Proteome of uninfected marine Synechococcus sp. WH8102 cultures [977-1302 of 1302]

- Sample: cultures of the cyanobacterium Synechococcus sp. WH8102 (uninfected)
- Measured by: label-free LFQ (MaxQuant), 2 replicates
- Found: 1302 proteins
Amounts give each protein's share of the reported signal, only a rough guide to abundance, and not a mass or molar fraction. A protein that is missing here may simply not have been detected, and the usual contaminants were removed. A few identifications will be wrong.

- gi|499439454 – hypothetical protein — 37 ppm
- gi|499441380 – HAD family hydrolase — 37 ppm
- gi|755154634 – phytoene synthase — 37 ppm
- gi|499440935 – chromosome partitioning protein ParB — 37 ppm
- gi|499440239 – FAD-binding oxidoreductase — 37 ppm
- gi|755153897 – cytochrome c oxidase subunit I — 37 ppm
- gi|499440555 – ABC transporter ATP-binding protein — 36 ppm
- gi|1105112688 – hypothetical protein — 36 ppm
- gi|499440121 – serine hydrolase — 36 ppm
- gi|499439680 – twin-arginine translocase TatA/TatE family subunit — 36 ppm
- gi|499441784 – ABC transporter — 36 ppm
- gi|499440468 – GUN4 domain-containing protein — 36 ppm
- gi|755154009 – hypothetical protein — 36 ppm
- gi|499441014 – hypothetical protein — 36 ppm
- gi|755153875 – phosphoribosylanthranilate isomerase — 35 ppm
- gi|499441511 – AcrB/AcrD/AcrF family protein — 35 ppm
- gi|61212711 – Chromosomal replication initiator protein DnaA — 35 ppm
- gi|499441077 – 16S rRNA (cytosine(967)-C(5))-methyltransferase — 35 ppm
- gi|499439818 – hypothetical protein — 35 ppm
- gi|499441775 – hypothetical protein — 35 ppm
- gi|755154525 – hypothetical protein — 35 ppm
- gi|499441002 – DUF3611 domain-containing protein — 35 ppm
- gi|59799139 – Transcriptional repressor NrdR — 35 ppm
- gi|499440908 – DUF2214 domain-containing protein — 35 ppm
- gi|499439475 – DNA polymerase III subunit gamma/tau — 35 ppm
- gi|499441590 – N-acetyltransferase — 35 ppm
- gi|51316337 – DNA replication and repair protein RecF — 34 ppm
- gi|499440098 – alpha/beta hydrolase — 34 ppm
- gi|499441262 – hypothetical protein — 34 ppm
- gi|499441865 – DNA mismatch repair protein MutS — 34 ppm
- gi|499439581 – 5-methylthioadenosine/adenosylhomocysteine nucleosidase — 34 ppm
- gi|499440219 – hypothetical protein — 34 ppm
- gi|499439906 – DUF3326 domain-containing protein — 34 ppm
- gi|499440285 – hypothetical protein — 34 ppm
- gi|499441506 – hypothetical protein — 34 ppm
- gi|499440682 – sugar ABC transporter substrate-binding protein — 34 ppm
- gi|499441512 – hypothetical protein — 33 ppm
- gi|499439677 – DUF3769 domain-containing protein — 33 ppm
- gi|499439948 – Probable transcriptional regulatory protein SYNW0543 — 33 ppm
- gi|499441428 – sugar synthetase — 33 ppm
- gi|499439877 – HEPN domain-containing protein — 33 ppm
- gi|499441740 – hypothetical protein — 33 ppm
- gi|499439467 – ssl1498 family light-harvesting-like protein — 33 ppm
- gi|499440155 – hypothetical protein — 33 ppm
- gi|499441311 – glycine/betaine ABC transporter substrate-binding protein — 32 ppm
- gi|499440318 — 32 ppm
- gi|499440158 – hypothetical protein — 32 ppm
- gi|499441160 – dihydroorotase — 32 ppm
- gi|499441420 – low molecular weight phosphotyrosine protein phosphatase — 32 ppm
- gi|499441399 – Nif11-like leader peptide family natural product precursor — 32 ppm
- gi|499440341 – alpha/beta hydrolase — 32 ppm
- gi|499441533 – methyltransferase domain-containing protein — 32 ppm
- gi|33638814 – conserved hypothetical — 32 ppm
- gi|33633163 – hypothetical — 31 ppm
- gi|499441534 – prephenate dehydratase — 31 ppm
- gi|33639269 – Possible membrane associated protease — 31 ppm
- gi|499439690 – thioredoxin — 31 ppm
- gi|499440640 – cobaltochelatase subunit CobN — 31 ppm
- gi|499439503 – sulfotransferase family protein — 31 ppm
- gi|499439681 – Peptidyl-tRNA hydrolase — 31 ppm
- gi|499439822 – glycosyltransferase family 2 protein — 31 ppm
- gi|499441265 – hypothetical protein — 30 ppm
- gi|499439701 – beta-carotene hydroxylase — 30 ppm
- gi|499439534 – DedA family protein — 30 ppm
- gi|499440797 – Nif11-like leader peptide family natural product precursor — 30 ppm
- gi|499440644 – cryptochrome/photolyase family protein — 30 ppm
- gi|33632657 – conserved hypothetical protein — 30 ppm
- gi|499441819 – NAD(P)-dependent oxidoreductase — 30 ppm
- gi|499439888 – glycosyl transferase — 29 ppm
- gi|499440423 – hypothetical protein — 29 ppm
- gi|33633436 – bifunctional cbiH protien and PRECORRIN-3B C17-METHYLTRANSFERASE — 29 ppm
- gi|499439639 – lignostilbene alpha-beta-dioxygenase — 29 ppm
- gi|81574570 – Proton extrusion protein PcxA — 29 ppm
- gi|33632391 – conserved hypothetical protein — 29 ppm
- gi|499440557 – 16S rRNA (uracil(1498)-N(3))-methyltransferase — 28 ppm
- gi|499441602 – uroporphyrinogen-III synthase — 28 ppm
- gi|50401510 – Uncharacterized RNA methyltransferase SYNW1228 — 28 ppm
- gi|499440112 – ABC transporter substrate-binding protein — 28 ppm
- gi|499440255 – hypothetical protein — 28 ppm
- gi|499441580 – Undecaprenyl-diphosphatase — 28 ppm
- gi|499439801 – hypothetical protein — 28 ppm
- gi|499440410 – N-acetylmuramoyl-L-alanine amidase — 28 ppm
- gi|755153626 – DUF3110 domain-containing protein — 28 ppm
- gi|755153870 – Cobyric acid synthase — 28 ppm, found in 1 of 2
- gi|499441858 – molybdopterin molybdenumtransferase MoeA — 28 ppm
- gi|499439634 – hypothetical protein — 27 ppm
- gi|499440347 – hypothetical protein — 27 ppm
- gi|499440601 – hypothetical protein — 27 ppm
- gi|499441012 – hypothetical protein — 27 ppm
- gi|499440837 – DUF1499 domain-containing protein — 27 ppm
- gi|499440549 – class I SAM-dependent methyltransferase — 27 ppm
- gi|499441583 – L-aspartate oxidase — 27 ppm
- gi|1180291851 – ABC transporter substrate-binding protein — 27 ppm
- gi|755154084 – ABC transporter ATP-binding protein — 27 ppm
- gi|755153834 – tRNA-2-methylthio-N(6)-dimethylallyladenosine synthase — 27 ppm
- gi|499441557 — 26 ppm
- gi|499440785 – DNA-binding response regulator — 26 ppm
- gi|499440793 – zeta-carotene desaturase — 26 ppm
- gi|499441203 – exodeoxyribonuclease III — 26 ppm
- gi|755152875 – hypothetical protein — 26 ppm
- gi|499439823 – hypothetical protein — 26 ppm
- gi|499441716 – ribosome biogenesis GTPase YlqF — 26 ppm
- gi|81573654 – Urease accessory protein UreE — 26 ppm
- gi|499440661 – phosphoribosylglycinamide formyltransferase — 26 ppm
- gi|499440990 – bifunctional diaminohydroxyphosphoribosylaminopyrimidine deaminase/5-amino-6-(5-phosphoribosylamino)uracil reductase RibD — 26 ppm
- gi|499440351 – transcriptional regulator — 25 ppm
- gi|499440061 – cobalt ABC transporter permease — 25 ppm
- gi|499440493 – hypothetical protein — 25 ppm
- gi|755154366 – cell death suppressor protein Lls1 — 25 ppm
- gi|755153171 – Ribosomal RNA small subunit methyltransferase G — 25 ppm
- gi|499441869 – metal ABC transporter ATP-binding protein — 25 ppm
- gi|499439640 – DUF541 domain-containing protein — 24 ppm
- gi|499440395 – DUF4336 domain-containing protein — 24 ppm
- gi|499441206 – hypothetical protein — 24 ppm
- gi|499440031 – DUF3143 domain-containing protein — 24 ppm
- gi|499441680 – cysteine desulfurase — 24 ppm
- gi|499441808 – dienelactone hydrolase family protein — 24 ppm
- gi|499441406 – HEAT repeat domain-containing protein — 24 ppm
- gi|755154431 – DUF2808 domain-containing protein — 24 ppm
- gi|499441752 – hypothetical protein — 23 ppm
- gi|499441754 – Hsp20/alpha crystallin family protein — 23 ppm
- gi|499441542 – radical SAM protein — 23 ppm
- gi|499441881 – hypothetical protein — 23 ppm
- gi|755154308 – Fumarate hydratase class II — 23 ppm
- gi|499440825 – Nit6803 family nitriliase — 23 ppm
- gi|499440110 – alpha/beta hydrolase — 23 ppm
- gi|755153832 – FAD-binding oxidoreductase — 22 ppm
- gi|499440901 – hypothetical protein — 22 ppm
- gi|499441150 – hypothetical protein — 22 ppm
- gi|499439845 – Imidazole glycerol phosphate synthase subunit HisH 1 — 22 ppm
- gi|499441397 – chorismate-binding protein — 22 ppm
- gi|499440078 – cystathionine gamma-synthase — 21 ppm
- gi|499440179 – hypothetical protein — 21 ppm
- gi|499440129 – lycopene cyclase family protein — 21 ppm
- gi|499441350 – aldehyde dehydrogenase family protein — 21 ppm
- gi|499440996 – bifunctional cobalt-precorrin-7 (C(5))-methyltransferase/cobalt-precorrin-6B (C(15))-methyltransferase — 21 ppm
- gi|33638661 – conserved hypothetical protein — 21 ppm
- gi|499440488 – ABC transporter — 20 ppm
- gi|499439502 – glycosyltransferase family 2 protein — 20 ppm
- gi|499439835 – 3-deoxy-manno-octulosonate cytidylyltransferase — 20 ppm
- gi|499440940 – N-acetyltransferase — 20 ppm
- gi|499440006 – hypothetical protein — 20 ppm
- gi|755153854 – chlorophyll synthase ChlG — 20 ppm
- gi|755154317 – precorrin-2 C(20)-methyltransferase — 20 ppm
- gi|499441268 – ABC transporter ATP-binding protein — 20 ppm
- gi|499439574 – hypothetical protein — 19 ppm
- gi|499441773 – DUF98 domain-containing protein — 19 ppm
- gi|499441109 – oxidoreductase — 19 ppm
- gi|499441790 – transcriptional repressor — 19 ppm
- gi|499439826 – glycosyl transferase — 19 ppm
- gi|499440674 – ferredoxin — 19 ppm
- gi|33639427 – hypothetical — 19 ppm, found in 1 of 2
- gi|499439564 – ribonuclease III — 19 ppm
- gi|499440271 – hypothetical protein — 18 ppm
- gi|499440770 – glycosyl transferase family A — 18 ppm
- gi|755153109 – photosystem II S4 domain protein — 18 ppm
- gi|499441898 – shikimate dehydrogenase — 18 ppm
- gi|499440735 – molybdenum ABC transporter ATP-binding protein — 18 ppm
- gi|81575135 – Cytochrome c biogenesis protein CcsB — 18 ppm
- gi|499440377 – hypothetical protein — 18 ppm
- gi|499441349 – trehalose synthase — 18 ppm
- gi|499439487 – DNA polymerase III subunit delta — 18 ppm
- gi|499439451 – SDR family NAD(P)-dependent oxidoreductase — 17 ppm
- gi|499440885 – dihydroneopterin aldolase — 17 ppm
- gi|755153734 – hypothetical protein — 17 ppm
- gi|499440417 – 3-5 exonuclease — 17 ppm
- gi|499440044 – glycosyl transferase — 17 ppm
- gi|755154039 – ABC transporter ATP-binding protein — 16 ppm
- gi|499440264 – cell division protein SepF — 16 ppm
- gi|499441207 – cytidine deaminase — 16 ppm
- gi|499441232 – DUF814 domain-containing protein — 16 ppm
- gi|499439566 – hypothetical protein — 16 ppm
- gi|51316341 – Phycocyanobilin:ferredoxin oxidoreductase — 16 ppm
- gi|499439488 – precorrin-8X methylmutase — 16 ppm
- gi|499440761 – hypothetical protein — 16 ppm
- gi|499441821 – anthranilate synthase component I family protein — 16 ppm
- gi|499441878 – capsid protein — 16 ppm
- gi|499440345 – lysine decarboxylase — 16 ppm
- gi|499440778 – hypothetical protein — 16 ppm
- gi|499439429 – serine phosphatase — 16 ppm
- gi|499441846 – alpha-E domain-containing protein — 15 ppm
- gi|499441364 – septum site-determining protein MinC — 15 ppm
- gi|1180291848 – PDZ domain-containing protein — 15 ppm
- gi|499440315 – exonuclease V subunit gamma — 15 ppm
- gi|755154145 – circularly permuted type 2 ATP-grasp protein — 15 ppm
- gi|499441799 – class I SAM-dependent methyltransferase — 15 ppm
- gi|499439741 – hypothetical protein — 15 ppm
- gi|33639068 – hypothetical — 15 ppm
- gi|499440607 – single-stranded-DNA-specific exonuclease RecJ — 15 ppm
- gi|755153162 – hypothetical protein — 15 ppm
- gi|499439817 – glycosyl transferase — 15 ppm
- gi|33632455 – conserved hypothetical protein — 14 ppm
- gi|81574800 – Biotin synthase — 14 ppm
- gi|499441667 – sulfurtransferase — 14 ppm
- gi|499440744 – nucleoside kinase — 14 ppm
- gi|499441433 – hypothetical protein — 14 ppm
- gi|499441008 – nickel pincer cofactor biosynthesis protein LarB — 14 ppm, found in 1 of 2
- gi|499440591 – hypothetical protein — 14 ppm
- gi|499440900 – hypothetical protein — 14 ppm
- gi|499441189 – YjbQ family protein — 14 ppm
- gi|499441906 – hypothetical protein — 14 ppm
- gi|499441316 – Probable aspartoacylase — 14 ppm
- gi|499441264 – DUF2232 domain-containing protein — 13 ppm
- gi|499440111 – ABC transporter permease — 13 ppm
- gi|499439508 – tRNA dimethylallyltransferase — 13 ppm
- gi|499440914 – Nif11 domain/cupin domain-containing protein — 13 ppm
- gi|755154380 – Methylenetetrahydrofolate--tRNA-(uracil-5-)-methylt — 13 ppm
- gi|499440403 – UDP-N-acetylmuramoyl-tripeptide--D-alanyl-D-alanine ligase — 13 ppm
- gi|499440484 – insulinase family protein — 13 ppm
- gi|33632236 – possible glycosyltransferase group 1 — 13 ppm
- gi|33639152 – conserved hypothetical protein — 13 ppm
- gi|499441317 – glutathione-dependent reductase — 12 ppm
- gi|499441694 – O-succinylbenzoic acid--CoA ligase — 12 ppm
- gi|33639508 – Delta-9 fatty ac id desaturase — 12 ppm, found in 1 of 2
- gi|1180291859 – resolvase — 12 ppm, found in 1 of 2
- gi|499441363 – HD domain-containing protein — 12 ppm
- gi|499441359 – alkaline invertase — 12 ppm
- gi|499439985 – nucleotidyltransferase domain-containing protein — 12 ppm
- gi|499439602 – bifunctional NADH dehydrogenase FAD-containing subunit/selenide, water dikinase SelD — 12 ppm
- gi|755154535 – hypothetical protein — 12 ppm
- gi|499441009 – TIGR03792 family protein — 12 ppm
- gi|499440340 – oxidoreductase — 11 ppm
- gi|33638649 – hypothetical — 11 ppm, found in 1 of 2
- gi|499441105 – CbbX protein — 11 ppm
- gi|499441250 – hypothetical protein — 11 ppm
- gi|499440925 – sodium:calcium antiporter — 11 ppm
- gi|499440732 – hypothetical protein — 11 ppm
- gi|499439972 – DUF1825 domain-containing protein — 11 ppm, found in 1 of 2
- gi|499440880 – glucokinase — 11 ppm
- gi|33638660 – hypothetical — 11 ppm
- gi|499441285 – DUF177 domain-containing protein — 11 ppm, found in 1 of 2
- gi|499441614 – cysteine synthase A — 11 ppm
- gi|499439711 – bifunctional phosphopantothenoylcysteine decarboxylase/phosphopantothenate--cysteine ligase CoaBC — 11 ppm
- gi|499439860 – CBS domain-containing protein — 11 ppm
- gi|499440053 – S-isoprenylcysteine O-methyltransferase — 10 ppm
- gi|755153955 – Nif11 family protein — 10 ppm
- gi|499441152 – dehydrogenase — 10 ppm
- gi|499439544 – L-histidine N(alpha)-methyltransferase — 10 ppm
- gi|499441559 – potassium transporter TrkG — 9.9 ppm
- gi|499440342 – DUF2993 domain-containing protein — 9.7 ppm
- gi|499440371 – ABC transporter ATP-binding protein — 9.7 ppm
- gi|499440617 – adenosylcobinamide kinase/adenosylcobinamide-phosphate guanylyltransferase — 9.7 ppm
- gi|499441445 – ATP-dependent sacrificial sulfur transferase LarE — 9.5 ppm
- gi|755154033 – DUF2079 domain-containing protein — 9.4 ppm
- gi|755153537 – hypothetical protein — 9.3 ppm
- gi|499440608 – haloacid dehalogenase — 9.3 ppm, found in 1 of 2
- gi|499440532 – TIGR00730 family Rossman fold protein — 9.2 ppm
- gi|33632195 – conserved hypothetical protein — 9.1 ppm, found in 1 of 2
- gi|755153584 – phosphoribulokinase — 9 ppm
- gi|499441055 – hypothetical protein — 8.9 ppm
- gi|1105112587 – lytic transglycosylase domain-containing protein — 8.6 ppm
- gi|499441276 – glycosyl transferase — 8.6 ppm
- gi|499441720 – NAD(P)-dependent oxidoreductase — 8.4 ppm
- gi|499441896 – phosphate ABC transporter substrate-binding protein PstS — 8.4 ppm
- gi|499439726 – hypothetical protein — 8.2 ppm, found in 1 of 2
- gi|499441341 – LOG family protein — 8.2 ppm
- gi|499440511 – DUF309 domain-containing protein — 8.2 ppm, found in 1 of 2
- gi|499440499 – D-alanyl-D-alanine carboxypeptidase family protein — 8.1 ppm
- gi|499439868 – glycosyltransferase group I — 8.1 ppm
- gi|47606262 – Putative membrane protein insertion efficiency factor — 8 ppm
- gi|499440928 – cytochrome c oxidase subunit II — 7.9 ppm
- gi|499441139 – hypothetical protein — 7.6 ppm
- gi|499441643 – tRNA nucleotidyltransferase — 7.5 ppm
- gi|499439994 – fumarate reductase/succinate dehydrogenase flavoprotein subunit — 7.4 ppm
- gi|499440319 — 7.2 ppm, found in 1 of 2
- gi|499441038 – cytosine deaminase — 7.2 ppm
- gi|499439586 – glycosyltransferase family 1 protein — 7.1 ppm
- gi|499440450 – hypothetical protein — 7 ppm
- gi|499440720 – YdcF family protein — 6.9 ppm
- gi|33337560 – putative deacetylase/sulfotransferase PdsA — 6.6 ppm
- gi|499439869 – UDP-glucose 4-epimerase — 6.6 ppm
- gi|499439836 – HAD family hydrolase — 6.6 ppm
- gi|499439827 – hypothetical protein — 6.6 ppm
- gi|499440948 – hypothetical protein — 6.5 ppm
- gi|499440390 – hypothetical protein — 6.4 ppm
- gi|499441201 – hypothetical protein — 6.4 ppm
- gi|81572928 – tRNA-specific 2-thiouridylase MnmA — 6.4 ppm
- gi|499441310 – glycine/betaine ABC transporter — 6.3 ppm
- gi|499440042 – polysaccharide ABC transporter — 6.1 ppm
- gi|499439969 – hypothetical protein — 6.1 ppm, found in 1 of 2
- gi|755154416 – DUF697 domain-containing protein — 6.1 ppm, found in 1 of 2
- gi|499441658 – CYTH domain-containing protein — 5.9 ppm, found in 1 of 2
- gi|755153715 – agmatinase — 5.9 ppm
- gi|499440392 – methyltransferase domain-containing protein — 5.8 ppm
- gi|499440330 – Lipoyl synthase 2 — 5.8 ppm
- gi|499439693 – hypothetical protein — 5.7 ppm
- gi|499441251 – transporter — 5.7 ppm, found in 1 of 2
- gi|499441621 – DUF2079 domain-containing protein — 5.6 ppm, found in 1 of 2
- gi|499439705 – 3-methyladenine DNA glycosylase — 5.6 ppm
- gi|499441391 – hypothetical protein — 5.5 ppm, found in 1 of 2
- gi|499441172 – cobalt-precorrin-6A/precorrin-6x reductase — 5.5 ppm
- gi|499440796 – nucleotidyltransferase domain-containing protein — 5.3 ppm, found in 1 of 2
- gi|499440775 – hypothetical protein — 5.2 ppm
- gi|1105112579 – hypothetical protein — 5 ppm
- gi|499441612 – phospholipid carrier-dependent glycosyltransferase — 5 ppm
- gi|499441198 – nickel pincer cofactor biosynthesis protein LarC — 4.9 ppm
- gi|755152821 – Cobalt-precorrin-5B C(1)-methyltransferase — 4.9 ppm, found in 1 of 2
- gi|81574444 – Probable alpha-L-glutamate ligase — 4.7 ppm, found in 1 of 2
- gi|499440888 – hypothetical protein — 4.7 ppm
- gi|499440727 – hypothetical protein — 4.5 ppm
- gi|499441100 – Maf-like protein SYNW1702 — 4.5 ppm, found in 1 of 2
- gi|755153103 – hypothetical protein — 4.4 ppm
- gi|755152872 – hypothetical protein — 4.2 ppm
- gi|499441208 – nucleoside 2-deoxyribosyltransferase — 4.1 ppm, found in 1 of 2
- gi|499440397 – signal peptidase I — 3.8 ppm, found in 1 of 2
- gi|499441357 – methylthioribulose 1-phosphate dehydratase — 3.7 ppm, found in 1 of 2
- gi|499441853 – nitrate reductase — 3.6 ppm
- gi|499441892 – O-antigen ligase family protein — 3.4 ppm, found in 1 of 2
- gi|499440464 – AI-2E family transporter — 3.4 ppm, found in 1 of 2
- gi|499440740 – metal ABC transporter ATP-binding protein — 3.3 ppm
- gi|499440084 – alpha/beta hydrolase — 2.9 ppm, found in 1 of 2
- gi|499441437 – sensor histidine kinase — 2.9 ppm, found in 1 of 2
- gi|755152871 – glycosyltransferase — 2.8 ppm, found in 1 of 2
- gi|499441805 – integrase — 2.7 ppm
- gi|499439453 – ATP-dependent helicase — 2.7 ppm, found in 1 of 2
- gi|499440683 – sugar ABC transporter permease — 2.4 ppm, found in 1 of 2
- gi|33633054 – hypothetical — 2.3 ppm, found in 1 of 2
- gi|499440434 – DUF3464 domain-containing protein — 2.2 ppm, found in 1 of 2
- gi|499440473 – class I SAM-dependent methyltransferase — 2.2 ppm, found in 1 of 2
- gi|499441825 – glycosyl transferase — 2.2 ppm, found in 1 of 2
- gi|1105112600 – light-inducible protein — 2.1 ppm, found in 1 of 2
- gi|499440077 – PLP-dependent transferase — 1.7 ppm, found in 1 of 2
- gi|33632873 – Putative phosphonate ABC transporter — 1.6 ppm, found in 1 of 2
- gi|499441535 – DUF1997 domain-containing protein — 1.6 ppm, found in 1 of 2
- gi|499441199 – hypothetical protein — 1.3 ppm, found in 1 of 2
- gi|499441912 – DNA repair protein RecN — 1.3 ppm, found in 1 of 2